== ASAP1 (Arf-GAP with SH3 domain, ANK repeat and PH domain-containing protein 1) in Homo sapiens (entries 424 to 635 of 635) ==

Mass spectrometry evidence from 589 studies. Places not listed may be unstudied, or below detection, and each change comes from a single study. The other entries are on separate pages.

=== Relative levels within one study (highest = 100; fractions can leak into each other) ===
- foreskin fibroblasts 100, embryoid bodies 69, embryonic stem cells 39
- SIG-M5 cells 100, PL-21 cells 90, SKM-1 cells 76, OCI-AML2 cells 51, down to NB4 cells 6
- SH-4 cells 100, SK-MEL-3 cells 73, SK-MEL-1 cells 71, RPMI-7951 cells 63, down to A375 cells 41
- TALL-104 cells 100, COG-LL-394h cells 92, TMD5 cells 85, RCH-ACV cells 75, down to A3 cells 29
- COR-L24 cells 100, TT cells 57, SU.86.86 cells 43, KYSE-270 cells 36
- SK-N-AS cells 100, CAL-33 cells 48, HEK293T cells 25, Jurkat cells 22
- U2OS cells 100, RPE1 cells 98, HCT116 cells 38, HEK293T cells 27
- SNU-182 cells 100, PH5CH hepatocytes 94, SNU-387 cells 81, Hep3B cells 44, down to PLC/PRF/5 cells 17
- LPS141 cells 100, BLM cells 90, SK-MEL-2 cells 73, NCI-H1975 cells 67, down to Jurkat cells 27
- SW1990 cells 100, MIA PaCa-2 cells 68, HPAC cells 66, Panc 10.05 cells 55, down to AsPC-1 cells 37
- U2OS cells 100, RKO cells 49, GAMG cells 44, Jurkat cells 22, down to HepG2 cells 7
- PH5CH-LTm cells 100, SNU-182 cells 89, PH5CH cells 83, PH5CM-LTb1 cells 81, down to PLC/PRF/5 cells 15
- reticulocytes 100, bone marrow reticulocytes 83, red blood cells 32

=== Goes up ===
- 24 h after induction vs uninduced, both DMSO vehicle, in chromatin fraction of human BLaER1 cells: 1.9-fold (n=3)
- cortical organoids (IDMA medium) vs undifferentiated iPSCs, in 10-week cortical organoids differentiated from human induced pluripotent stem cells vs human induced pluripotent stem cells (UCLiOO017-A-1 line): 3.6-fold (n=3)
- cortical organoids (BrainPhys medium) vs undifferentiated iPSCs, in 10-week cortical organoids differentiated from human induced pluripotent stem cells vs human induced pluripotent stem cells (UCLiOO017-A-1 line): 1.8-fold (n=3)
- 14 days of differentiation (PBS) vs undifferentiated, in human neural stem cells differentiated in culture for 14 days vs human neural stem cells in culture: 1.7-fold (n=3)
- 90 days of differentiation vs undifferentiated stem cells, in human neocortex-derived neuroepithelial stem cell cultures: 4.2-fold (n=3)
- 120 days of differentiation vs undifferentiated stem cells, in human neocortex-derived neuroepithelial stem cell cultures: 2.1-fold (n=2)
- embryoid bodies vs iPSCs, in embryoid bodies differentiated from human hi12 iPSCs vs human hi12 induced pluripotent stem cells: 1.4-fold (n=3)
- embryoid body differentiation vs undifferentiated stem cells, in embryoid bodies differentiated from human H9 embryonic stem cells vs human H9 embryonic stem cells: 1.4-fold (n=3)
- embryoid body differentiation vs undifferentiated stem cells, in embryoid bodies differentiated from human HS980 embryonic stem cells vs human HS980 embryonic stem cells: 1.7-fold (n=3)
- Q-VD-OPh vs DMSO vehicle, in normal human epidermal keratinocytes cultured from neonatal foreskin: 1.7-fold (n=3)
- polychromatophilic stage vs late basophilic stage, in FACS-sorted erythroid cells from in vitro differentiation of human CD34+ hematopoietic stem and progenitor cells: 1.5-fold (n=4)
- 5 µM FRB56 vs untreated, in patient-derived GNS166 glioma stem cells cultured as adherent neural stem cell cultures: 1.5-fold (n=4)
- YRDC knockdown vs control knockdown, both in high threonine medium, in human GSC456 glioblastoma stem cells: 1.4-fold (n=4)
- gefitinib-resistant HCC827/GR vs parental HCC827, in human HCC827 lung adenocarcinoma cells: 1.7-fold (n=3)
- TGFB1 (10 ng/mL, 48 h) vs untreated, in human HCCLM3 hepatocellular carcinoma cells: 1.7-fold (n=3)
- 14 days on 2D polystyrene vs day 0, in CD34-positive hematopoietic stem cells from mobilized peripheral blood of healthy donors, expanded in vitro: 1.9-fold (n=4)
- 14 days on 3D PDMS scaffolds vs day 0, in CD34-positive hematopoietic stem cells from mobilized peripheral blood of healthy donors, expanded in vitro: 1.9-fold (n=4)
- ionizing radiation-induced senescence vs proliferating cells, in human hTERT RPE-1 retinal pigment epithelial cells: 1.6-fold (n=4)
- induced hepatocytes vs iPSCs, both control, in induced hepatocytes differentiated from human iPSCs in culture vs human induced pluripotent stem cells: 1.8-fold (n=5)
- Ngn2-induced neurons (18 days) vs hiPSCs, in human hiPSC-derived Ngn2-induced neurons vs human hiPSCs: 46-fold (n=2)
- day 2 vs day 0 of neuronal differentiation, in H9 human embryonic stem cells differentiating into induced neurons by NGN2 induction: 1.6-fold (n=2)
- day 4 vs day 0 of neuronal differentiation, in H9 human embryonic stem cells differentiating into induced neurons by NGN2 induction: 2.1-fold (n=2)
- day 6 vs day 0 of neuronal differentiation, in H9 human embryonic stem cells differentiating into induced neurons by NGN2 induction: 2.7-fold (n=2)
- day 8 vs day 0 of neuronal differentiation, in H9 human embryonic stem cells differentiating into induced neurons by NGN2 induction: 2.3-fold (n=2); this study has 2 more such comparisons
- day 7 of neuronal induction vs undifferentiated iPSCs, in human iPSC-derived cells carrying doxycycline-inducible NGN2, cultured feeder-free: 4.9-fold (n=3)
- day 14 of neuronal induction vs undifferentiated iPSCs, in human iPSC-derived cells carrying doxycycline-inducible NGN2, cultured feeder-free: 6.4-fold (n=3)
- day 60 vs day 5 of maturation, wild type, in human iPSC-derived cardiomyocytes: quantified only in WT day 60 flat (n=3)
- day 17 of differentiation vs day 0, in human induced pluripotent stem cells differentiated into keratinocytes in culture: 2.8-fold (n=5)
- day 3 of neuronal differentiation vs undifferentiated iPSCs, in human KOLF2.1J iPSCs differentiated into neurons in culture: 2.9-fold (n=5)
- day 7 of neuronal differentiation vs undifferentiated iPSCs, in human KOLF2.1J iPSCs differentiated into neurons in culture: 5.8-fold (n=5)
- day 10 of neuronal differentiation vs undifferentiated iPSCs, in human KOLF2.1J iPSCs differentiated into neurons in culture: 8.2-fold (n=5)
- day 14 of neuronal differentiation vs undifferentiated iPSCs, in human KOLF2.1J iPSCs differentiated into neurons in culture: 9.8-fold (n=5); this study has 2 more such comparisons
- day 3 vs day 0 of doxycycline-induced NGN3 differentiation, in human NGN3-inducible iPSC-derived neurons (NGN3m line) differentiated in culture: 4-fold (n=3)
- day 5 vs day 0 of doxycycline-induced NGN3 differentiation, in human NGN3-inducible iPSC-derived neurons (NGN3m line) differentiated in culture: 10-fold (n=3)
- day 5 vs day 3 of doxycycline-induced NGN3 differentiation, in human NGN3-inducible iPSC-derived neurons (NGN3m line) differentiated in culture: 2.5-fold (n=3)
- day 15 of differentiation vs day 0, wild type, in human LUHMES cells differentiated towards neurons in culture: 2.2-fold (n=3)
- TGF-β1 (10 days) vs untreated, in human MCF10A cells: 1.9-fold (n=2)
- FGF2 (24 h) vs control, in human MCF-7 breast cancer cells: quantified only in FGF2 24 h (n=3)
- FGF4 (24 h) vs control, in human MCF-7 breast cancer cells: quantified only in FGF4 24 h (n=3)
- long-term estrogen-deprived (LTED) vs parental, both serum-starved and unstimulated, in human MCF7 breast cancer cells: 2.4-fold (n=3)
- tamoxifen-resistant (TAMR) vs parental, both serum-starved and unstimulated, in human MCF7 breast cancer cells: 1.8-fold (n=3)
- long-term estrogen-deprived (LTED) cells in their own estrogen-free medium vs parental cells in normal medium, in human MCF7 breast cancer cells: 3.2-fold (n=3)
- tamoxifen-resistant (TAMR) cells with 4-hydroxytamoxifen vs parental cells in normal medium, in human MCF7 breast cancer cells: 2.2-fold (n=3)
- long-term estrogen deprivation vs parental regular medium, in human MCF7 breast cancer cells: 3.3-fold (n=3)
- palbociclib (7 days) vs DMSO, in serum-free culture medium of human MDA-MB-231 breast cancer cells: 1.4-fold (n=3)
- CAF-induced MDSC vs immature dendritic cells, in monocyte-derived myeloid cells from healthy human blood donors: 1.6-fold (n=3)
- EZH2 inhibitor vs DMSO, in human OCI-Ly7 diffuse large B cell lymphoma cells: 1.7-fold (n=4)
- PC3 prostate cancer cells vs benign RWPE-1 cells, both in MEM, in human PC3 prostate cancer cells vs human RWPE-1 benign prostate epithelial cells: 3.6-fold (n=3)
- ZNF217 knockout vs wild type, in human RC-K8 lymphoma cell clones: 1.4-fold (n=4)
- day 3 vs day 0 of neuronal induction, 2D culture, in human ReNcell neural stem cells differentiated into neurons: 1.4-fold (n=2)
- day 8 vs day 0 of neuronal induction, 2D culture, in human ReNcell neural stem cells differentiated into neurons: 1.7-fold (n=2)
- day 18 vs day 0 of neuronal induction, 2D culture, in human ReNcell neural stem cells differentiated into neurons: 1.6-fold (n=2)
- differentiated vs undifferentiated, wild type, in human SH-SY5Y neuroblastoma cells: 1.6-fold (n=3)
- retinoic acid in 3% FBS for 6 days vs undifferentiated, in human SH-SY5Y neuroblastoma cells: 2-fold (n=3)
- 3D culture vs 2D culture, in human SK-HEP-1 hepatocellular carcinoma cells: 1.6-fold (n=4)
- DOT1L inhibitor plus EZH2 inhibitor vs DMSO, in human SU-DHL-6 diffuse large B cell lymphoma cells: 1.5-fold (n=4)
- Sertoli cell only syndrome vs obstructive azoospermia with normal spermatogenesis, in formalin-fixed paraffin-embedded testis biopsies from men with azoospermia: 3.2-fold (n=9)
- LPS + IFNγ (48 h) vs PBS control, in PMA-differentiated human THP-1 macrophages: 4-fold (n=4)
- PMA-differentiated M0 macrophages vs undifferentiated THP-1 monocytes, in PMA-differentiated human THP-1 macrophages vs human THP-1 cells: 2-fold (n=3)
- prostratin vs untreated, in human U1 promonocytic cells latently infected with HIV-1: 1.4-fold (n=3)
- reconditioning with whole blood vs decellularized, in tissue-engineered human veins: 1.3-fold (n=15)

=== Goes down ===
- osteogenic induction for 14 days vs growth medium (day 0), mock control cells, in human ASC/TERT1 adipose-derived mesenchymal stem cells carrying an empty vector: 2.5-fold (n=3)
- osteogenic induction for 14 days vs growth medium (day 0), control shRNA cells, in human ASC/TERT1 adipose-derived mesenchymal stem cells carrying a control shRNA vector: 1.7-fold (n=3)
- EBV infection (2 days) vs uninfected, in primary B cells isolated from human peripheral blood and cultured: 1.4-fold (n=3)
- EBV infection (4 days) vs uninfected, in primary B cells isolated from human peripheral blood and cultured: 1.7-fold (n=3)
- EBV infection (7 days) vs uninfected, in primary B cells isolated from human peripheral blood and cultured: 1.5-fold (n=3)
- BT-549 triple-negative breast cancer cells vs non-tumorigenic MCF-10A cells, in human BT-549 breast cancer cells vs human MCF-10A breast epithelial cells: 2.4-fold (n=9)
- STM METTL3 inhibitor vs DMSO, in cultured human cells: 1.7-fold (n=4)
- cerebral amyloid angiopathy vs non-demented controls (Braak 0-3), in frontal cortex tissue homogenates from human donors: 1.5-fold (n=5)
- MG132 vs DMSO in cysteine-free medium, in human HEK293T cells: 1.6-fold (n=4)
- HCMV infection (72 h) vs mock, in wild-type cells, in human HFF-1 foreskin fibroblasts: 1.6-fold (n=4)
- HCMV infection (72 h) vs mock, in ZAP knockout cells, in human HFF-1 foreskin fibroblasts: 1.6-fold (n=4)
- day 40 neurons vs undifferentiated iPSCs, in human iPSC-derived NGN2-induced glial-free excitatory neurons (igNeurons) differentiated from iPSCs: 2-fold (n=3)
- iPSC 201B7 vs parental dermal fibroblasts, in human induced pluripotent stem cells 201B7 vs human dermal fibroblasts HDF1388 in culture: 4.3-fold (n=3)
- day 7 of differentiation vs day 0 iPSCs, in human Ff-I01 iPSCs differentiated into hepatocyte-like cells in 2D culture: 1.6-fold (n=3)
- chronic BRAF-inhibitor resistant vs parental, both DMSO-treated, in human K029A melanoma cells: 1.6-fold (n=3)
- radioresistant OE33R vs parental radiosensitive OE33P, in human OE33 oesophageal adenocarcinoma cells: 1.7-fold (n=4)
- 500 nM brequinar (7 days) vs DMSO, in human PaTu-8902 pancreatic cancer cells: 1.5-fold (n=3)
- 5 uM brequinar (7 days) vs DMSO, in human PaTu-8902 pancreatic cancer cells: 1.5-fold (n=3)
- erythrocytes vs circulating reticulocytes, in human erythrocytes isolated from peripheral blood vs human circulating reticulocytes isolated from peripheral blood: 3-fold (n=4)
- palbociclib alone (enlarged) vs palbociclib plus Torin1 for 6 days, in human RPE1 cells arrested in G1 with palbociclib: 1.4-fold (n=3)
- etoposide-resistant WERI-ETOR vs parental WERI-RB1, in human WERI-RB1 retinoblastoma cells: 2.9-fold (n=5)

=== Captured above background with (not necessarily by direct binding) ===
- CD9-TurboID vs cytosolic TurboID, 60 min biotin, in streptavidin pull-downs of biotinylated proteins from CD9-knockout human A549 lung epithelial cells: 2.4-fold (n=3)
- CD9-TurboID vs cytosolic TurboID, 240 min biotin, in streptavidin pull-downs of biotinylated proteins from CD9-knockout human A549 lung epithelial cells: 3.8-fold (n=3)
- FLAG-KBP1 pull-down vs empty vector, in anti-FLAG pull-downs from human HCT116 cells: 6.9-fold (n=7)
- HDAC1-BirA* pull-down vs BirA*-NLS, in streptavidin pull-downs from human HEK293T cells transiently expressing BirA* fusion proteins: quantified only in HDAC1 bait (n=3)
- FLAG-KBP1 pull-down vs empty vector, in anti-FLAG pull-downs from human HKE3 cells: 17-fold (n=7)
- HA-PEAK3 pull-down vs empty vector pull-down, no EGF, in anti-HA pull-downs from human MCF-10A cells: quantified only in PEAK3 no EGF (n=3)
- HA-PEAK3 pull-down vs empty vector pull-down, both with EGF for 5 min, in anti-HA pull-downs from human MCF-10A cells: quantified only in PEAK3 EGF (n=3)

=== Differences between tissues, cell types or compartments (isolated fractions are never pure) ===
- primary adipocytes vs stromal vascular fraction, in Homo sapiens: 1.7-fold lower (n=7)
- cancer-associated fibroblasts vs cancer cell lines, in Homo sapiens: 2.8-fold higher (n=3)
- nucleus vs cytosol, resting cells, in Homo sapiens CD4+ T cells: 4.3-fold lower (n=3)
- membrane/organelle fraction vs cytosol, resting cells, in Homo sapiens CD4+ T cells: 3.2-fold lower (n=3)
- isolated cerebral vessels vs bulk cortical tissue, in cortical brain tissue of healthy adult humans: 3.7-fold lower (n=4)
- fibroblasts vs iPSCs, in Homo sapiens: 6.1-fold higher (n=3)
- foreskin fibroblasts vs H9 embryonic stem cells, in Homo sapiens: 2.4-fold higher (n=3)
- foreskin fibroblasts vs HS980 embryonic stem cells, in Homo sapiens: 2.5-fold higher (n=3)
- microsomes vs cell lysate, in human HEK293T cells expressing cleavable epitope-tagged REEP5: 1.5-fold lower (n=3)
- hepatic stellate cells vs hepatocytes, in Homo sapiens: quantified only in Stellate cells (n=3)
- HepG2 cells vs PH5CH hepatocytes, in Homo sapiens: 2.8-fold lower (n=3)
- HLE cells vs PH5CH hepatocytes, in Homo sapiens: 2.3-fold lower (n=3)
- HT-29 cells vs iPSCs, in Homo sapiens: 2.1-fold higher (n=3)
- low-density vs normal-density neutrophils, both from G-CSF-treated donors, in Homo sapiens: 2.3-fold lower (n=6)
- islets vs exocrine tissue, non-pregnant, in Homo sapiens: 2-fold higher (n=6)
- RKO cells vs iPSCs, in Homo sapiens: 5.1-fold higher (n=3)

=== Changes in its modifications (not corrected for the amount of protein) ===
- K1066 acetylation (Q9ULH1): KANSL2 knockout vs wild type, in human JJN3 multiple myeloma cells: 1.4-fold higher (n=4)
- S10 phosphorylation (Q9ULH1): okadaic acid vs untreated, in human retinal pigment epithelial cells: 1.9-fold higher (n=3)
- S1008 phosphorylation (Q9ULH1): CT45 siRNA vs control siRNA, carboplatin, in human 59M ovarian cancer cells: 2.2-fold lower (n=4)
- S1008 phosphorylation (Q9ULH1): 10% serum (10 min) vs untreated, in human HaCaT cells: 23-fold lower (n=4)
- S1008 phosphorylation (Q9ULH1): cisplatin for 24 h vs untreated, V5 control cells, in human OVCAR5 ovarian cancer cells: 2.3-fold lower (n=4)
- S1008 phosphorylation (Q9ULH1): cisplatin for 24 h vs untreated, V5-CT45 cells, in human OVCAR5 ovarian cancer cells: 3-fold lower (n=4)
- S1008 phosphorylation (Q9ULH1): USP7 inhibitor (2 h) vs untreated, in human retinal pigment epithelial cells: 2-fold higher (n=3)
- S1008 phosphorylation (Q9ULH1): USP7 inhibitor (4 h) vs untreated, in human retinal pigment epithelial cells: 1.9-fold higher (n=2)
- S1008 phosphorylation (Q9ULH1): okadaic acid vs untreated, in human retinal pigment epithelial cells: 1.5-fold higher (n=3)
- S1008 phosphorylation (Q9ULH1): 8 days vs 0 min of differentiation, in human pluripotent stem cells differentiating into cerebral organoids: 1.7-fold higher (n=4)
- S1008 phosphorylation (Q9ULH1): lipid-tethered Siglec-9 glycopolypeptide vs vehicle, both with LPS for 5 min, in CMAS knockout THP-1 macrophages stimulated with LPS: 1.8-fold higher (n=3)
- S1027 phosphorylation (Q9ULH1): CT45 siRNA vs control siRNA, untreated, in human 59M ovarian cancer cells: 1.8-fold lower (n=4)
- S1027 phosphorylation (Q9ULH1): CT45 siRNA vs control siRNA, carboplatin, in human 59M ovarian cancer cells: 2-fold lower (n=4)
- S1027 phosphorylation (Q9ULH1): RICTOR shRNA vs scrambled shRNA, both not irradiated, in human ACHN kidney cancer cells with RICTOR shRNA vs human ACHN kidney cancer cells with scrambled shRNA: 2.3-fold higher (n=4)
- S1027 phosphorylation (Q9ULH1): CRP-XL (10 µg/ml, 5 min) vs resting, in washed blood platelets from healthy adult volunteers: 1.5-fold lower (n=5)
- S1027 phosphorylation (Q9ULH1): Salmonella infection (30 min) vs uninfected, in human HCT116 cells: 2.9-fold higher (n=3)
- S1027 phosphorylation (Q9ULH1): Salmonella infection (2 h) vs uninfected, in human HCT116 cells: 3.3-fold higher (n=3)
- S1027 phosphorylation (Q9ULH1): monkeypox virus infection (24 h) vs mock, in human foreskin fibroblast HFF-1 cells: 1.8-fold higher (n=5)
- S1027 phosphorylation (Q9ULH1): cisplatin for 24 h vs untreated, V5 control cells, in human OVCAR5 ovarian cancer cells: 2.2-fold lower (n=4)
- S1027 phosphorylation (Q9ULH1): cisplatin for 24 h vs untreated, V5-CT45 cells, in human OVCAR5 ovarian cancer cells: 2.1-fold lower (n=4)
- S1027 phosphorylation (Q9ULH1): LB-100 (4 µM, 12 h) vs untreated, in human SW-480 colorectal adenocarcinoma cells: 1.6-fold higher (n=4)
- S1027 phosphorylation (Q9ULH1): lipid-tethered Siglec-9 glycopolypeptide vs vehicle, both with LPS for 5 min, in CMAS knockout THP-1 macrophages stimulated with LPS: 1.3-fold higher (n=3)
- S1041 phosphorylation (Q9ULH1): CRP-XL (10 µg/ml, 5 min) vs resting, in washed blood platelets from healthy adult volunteers: 2.4-fold higher (n=5)
- S1041 phosphorylation (Q9ULH1): cisplatin for 24 h vs untreated, V5 control cells, in human OVCAR5 ovarian cancer cells: 1.7-fold lower (n=4)
- S1041 phosphorylation (Q9ULH1): cisplatin for 24 h vs untreated, V5-CT45 cells, in human OVCAR5 ovarian cancer cells: 1.7-fold lower (n=4)
- S1041 phosphorylation (Q9ULH1): DYRK1B-SFB overexpression (doxycycline, 36 h) vs DYRK1B control line, in human RPE1 epithelial cells: 2.4-fold higher (n=2)
- S1044 phosphorylation (Q9ULH1): USP7 inhibitor (2 h) vs untreated, in human retinal pigment epithelial cells: 1.6-fold higher (n=3)
- S1044 phosphorylation (Q9ULH1): USP7 inhibitor (4 h) vs untreated, in human retinal pigment epithelial cells: 1.5-fold higher (n=2)
- S1044 phosphorylation (Q9ULH1): okadaic acid vs untreated, in human retinal pigment epithelial cells: 1.4-fold higher (n=3)
- S1128 phosphorylation (Q9ULH1): 10% serum (10 min) vs untreated, in human ML-1 cells: 4.5-fold lower (n=4)
- S13 phosphorylation (Q9ULH1): 10% serum (10 min) vs untreated, in human BT-474 cells: 27-fold lower (n=4)
- S13 phosphorylation (Q9ULH1): 10% serum (10 min) vs untreated, in human HepG2 cells: 6.5-fold lower (n=4)
- S16 phosphorylation (Q9ULH1): 10% serum (10 min) vs untreated, in human ML-1 cells: 29-fold lower (n=4)
- S428 phosphorylation (Q9ULH1): DYRK1A(WT)-SFB overexpression vs parental, in human RPE-1 retinal pigment epithelial cells: 1.5-fold higher (n=4)
- S428 phosphorylation (Q9ULH1): kinase-dead DYRK1A(K188R)-SFB vs wild-type DYRK1A-SFB overexpression, in human RPE-1 retinal pigment epithelial cells: 1.9-fold lower (n=4)
- S493 phosphorylation (Q9ULH1): 10% serum (10 min) vs untreated, in human cardiac myocytes (HCM) in culture: 9.2-fold lower (n=4)
- S717 phosphorylation (Q9ULH1): cisplatin for 24 h vs untreated, V5 control cells, in human OVCAR5 ovarian cancer cells: quantified only in V5 cisplatin 24h (n=4)
- S717 phosphorylation (Q9ULH1): USP7 inhibitor (4 h) vs untreated, in human retinal pigment epithelial cells: 1.7-fold lower (n=2)
- S717 phosphorylation (Q9ULH1): okadaic acid vs untreated, in human retinal pigment epithelial cells: 1.6-fold lower (n=3)
- S717 phosphorylation (Q9ULH1): SCF (8 min) vs untreated, in human skin-derived mast cells cultured from skin: 2.1-fold lower (n=3)
- S717 phosphorylation (Q9ULH1): SCF (30 min) vs untreated, in human skin-derived mast cells cultured from skin: 2.6-fold lower (n=3)
- S717 phosphorylation (Q9ULH1): SCF (8 min) vs untreated, in human skin-derived mast cells cultured from foreskin tissue: 2.1-fold lower (n=3)
- S717 phosphorylation (Q9ULH1): SCF (30 min) vs untreated, in human skin-derived mast cells cultured from foreskin tissue: 2.6-fold lower (n=3)
- S726 phosphorylation (Q9ULH1): 10 µM ALGERNON (72 h) vs untreated, in human U251 glioblastoma cells: 1.5-fold higher (n=4)
- S733 phosphorylation (Q9ULH1): 10% serum (10 min) vs untreated, in human cardiac myocytes (HCM) in culture: 23-fold lower (n=4)
- S733 phosphorylation (Q9ULH1): 10% serum (10 min) vs untreated, in human DLD-1 cells: 2.4-fold lower (n=4)
- S738 phosphorylation (Q9ULH1): hypoxia and glucose deprivation vs normoxia and glucose-replete, in human 5637 bladder cancer cells: 2.2-fold higher (n=3)
- S738 phosphorylation (Q9ULH1): CT45 siRNA vs control siRNA, untreated, in human 59M ovarian cancer cells: 1.5-fold lower (n=4)
- S738 phosphorylation (Q9ULH1): 10% serum (10 min) vs untreated, in human HepG2 cells: 1.9-fold higher (n=4)
- S766 phosphorylation (Q9ULH1): 10% serum (10 min) vs untreated, in human ML-1 cells: 4.6-fold lower (n=4)
- S785 phosphorylation (Q9ULH1): 10% serum (10 min) vs untreated, in human ML-1 cells: 42-fold higher (n=4)
- S816 phosphorylation (Q9ULH1): CRP-XL (10 µg/ml, 5 min) vs resting, in washed blood platelets from healthy adult volunteers: 1.7-fold higher (n=5)
- S839 phosphorylation (Q9ULH1): hypoxia and glucose deprivation vs normoxia and glucose-replete, in human 5637 bladder cancer cells: 3.7-fold higher (n=3)
- S839 phosphorylation (Q9ULH1): CRP-XL (10 µg/ml, 5 min) vs resting, in washed blood platelets from healthy adult volunteers: 1.8-fold higher (n=5)
- S839 phosphorylation (Q9ULH1): 10% serum (10 min) vs untreated, in human cardiac myocytes (HCM) in culture: 1.7-fold higher (n=4)
- S839 phosphorylation (Q9ULH1): 10% serum (10 min) vs untreated, in human DLD-1 cells: 3.8-fold higher (n=4)
- S839 phosphorylation (Q9ULH1): overnight delay vs direct processing, both snap-frozen, in mononuclear cells from acute myeloid leukemia patient blood, snap-frozen: 2.4-fold higher (n=2)
- S839 phosphorylation (Q9ULH1): tamoxifen-resistant (TAMR) vs parental, both serum-starved and unstimulated, in human MCF7 breast cancer cells: 5.7-fold higher (n=3)
- S839 phosphorylation (Q9ULH1): 10% serum (10 min) vs untreated, in human ML-1 cells: 1.6-fold higher (n=4)
- S839 phosphorylation (Q9ULH1): vvDD-IL2 vaccinia virus infection vs mock, in human PANC-1 pancreatic carcinoma cells: 1.3-fold higher (n=4)
- S839 phosphorylation (Q9ULH1): differentiated adipocytes (solvent) vs preadipocytes, in differentiated human SGBS adipocytes at day 12 vs human SGBS preadipocytes: 2.1-fold higher (n=4)
- S839 phosphorylation (Q9ULH1): LB-100 (4 µM, 12 h) vs untreated, in human SW-480 colorectal adenocarcinoma cells: 1.5-fold higher (n=4)
- S839 phosphorylation (Q9ULH1): hypoxia and glucose deprivation vs normoxia and glucose-replete, in human T24 bladder cancer cells: 2-fold higher (n=3)
- S839 phosphorylation (Q9ULH1): lipid-tethered Siglec-9 glycopolypeptide vs vehicle, both with LPS for 5 min, in CMAS knockout THP-1 macrophages stimulated with LPS: 2.1-fold lower (n=3)
- S839 and/or S843 phosphorylation (Q9ULH1): 30 min anti-IgM stimulation vs unstimulated, both with DMSO solvent, in human BL-2 Burkitt lymphoma cells: 1.4-fold higher (n=2)
- S843 phosphorylation (Q9ULH1): hypoxia and glucose deprivation vs normoxia and glucose-replete, in human 5637 bladder cancer cells: 2.6-fold lower (n=3)
- S843 phosphorylation (Q9ULH1): CRP-XL (10 µg/ml, 5 min) vs resting, in washed blood platelets from healthy adult volunteers: 2.2-fold lower (n=5)
- S843 phosphorylation (Q9ULH1): 10% serum (10 min) vs untreated, in human cardiac myocytes (HCM) in culture: 1.7-fold higher (n=4)
- S843 phosphorylation (Q9ULH1): 10% serum (10 min) vs untreated, in human DLD-1 cells: 4-fold higher (n=4)
- S843 phosphorylation (Q9ULH1): monkeypox virus infection (12 h) vs mock, in human foreskin fibroblast HFF-1 cells: 2.2-fold higher (n=5)
- S843 phosphorylation (Q9ULH1): monkeypox virus infection (24 h) vs mock, in human foreskin fibroblast HFF-1 cells: 2.3-fold higher (n=5)
- S843 phosphorylation (Q9ULH1): overnight delay vs direct processing, both snap-frozen, in mononuclear cells from acute myeloid leukemia patient blood, snap-frozen: 2.7-fold higher (n=2)
- S843 phosphorylation (Q9ULH1): 10% serum (10 min) vs untreated, in human ML-1 cells: 1.6-fold higher (n=4)
- S843 phosphorylation (Q9ULH1): cisplatin for 24 h vs untreated, V5 control cells, in human OVCAR5 ovarian cancer cells: 1.9-fold higher (n=4)
- S843 phosphorylation (Q9ULH1): cisplatin for 24 h vs untreated, V5-CT45 cells, in human OVCAR5 ovarian cancer cells: 2.4-fold higher (n=4)
- S843 phosphorylation (Q9ULH1): DYRK1A(WT)-SFB overexpression vs parental, in human RPE-1 retinal pigment epithelial cells: 1.7-fold higher (n=4)
- S843 phosphorylation (Q9ULH1): kinase-dead DYRK1A(K188R)-SFB vs wild-type DYRK1A-SFB overexpression, in human RPE-1 retinal pigment epithelial cells: 1.3-fold lower (n=4)
- S843 phosphorylation (Q9ULH1): 2 µM rosiglitazone vs solvent control, in differentiated human SGBS adipocytes at day 12: 1.6-fold lower (n=4)
- S843 phosphorylation (Q9ULH1): differentiated adipocytes (solvent) vs preadipocytes, in differentiated human SGBS adipocytes at day 12 vs human SGBS preadipocytes: 2.1-fold higher (n=4)
- S843 phosphorylation (Q9ULH1): SCF (8 min) vs untreated, in human skin-derived mast cells cultured from skin: 5.3-fold higher (n=3)
- S843 phosphorylation (Q9ULH1): trametinib (1 µM, 2 h) vs DMSO, in human WM239a melanoma cells stably expressing BRAF V600E: 2.3-fold lower (n=4)
- S910 phosphorylation (Q9ULH1): 30 min anti-IgM stimulation vs unstimulated, both with DMSO solvent, in human BL-2 Burkitt lymphoma cells: 2.1-fold higher (n=2)
- S910 phosphorylation (Q9ULH1): MRTX1257 (24 h) vs DMSO, in human MIA PaCa-2 pancreatic cancer cells: 1.6-fold higher (n=4)
- S910 phosphorylation (Q9ULH1): cisplatin for 24 h vs untreated, V5 control cells, in human OVCAR5 ovarian cancer cells: 3.4-fold lower (n=4)
- S910 phosphorylation (Q9ULH1): cisplatin for 24 h vs untreated, V5-CT45 cells, in human OVCAR5 ovarian cancer cells: 2.4-fold lower (n=4)
- T1048 phosphorylation (Q9ULH1): USP7 inhibitor (2 h) vs untreated, in human retinal pigment epithelial cells: 2.8-fold higher (n=3)
- T1048 phosphorylation (Q9ULH1): USP7 inhibitor (4 h) vs untreated, in human retinal pigment epithelial cells: 3-fold higher (n=2)
- T1048 phosphorylation (Q9ULH1): okadaic acid vs untreated, in human retinal pigment epithelial cells: 2.9-fold higher (n=3)
- T1048 phosphorylation (Q9ULH1): trametinib (1 µM, 2 h) vs DMSO, in human WM239a melanoma cells stably expressing BRAF V600E: 2.4-fold lower (n=4)
- T1054 phosphorylation (Q9ULH1): 10% serum (10 min) vs untreated, in human cardiac myocytes (HCM) in culture: 4-fold lower (n=4)
- T758 phosphorylation (Q9ULH1): vvDD-IL2 vaccinia virus infection vs mock, in human PANC-1 pancreatic carcinoma cells: 1.7-fold lower (n=4)
- T813 phosphorylation (Q9ULH1): CRP-XL (10 µg/ml, 5 min) vs resting, in washed blood platelets from healthy adult volunteers: 4.4-fold higher (n=5)
- T837 phosphorylation (Q9ULH1): DYRK1A(WT)-SFB overexpression vs parental, in human RPE-1 retinal pigment epithelial cells: 1.7-fold higher (n=4)
- T837 phosphorylation (Q9ULH1): kinase-dead DYRK1A(K188R)-SFB vs wild-type DYRK1A-SFB overexpression, in human RPE-1 retinal pigment epithelial cells: 1.8-fold lower (n=4)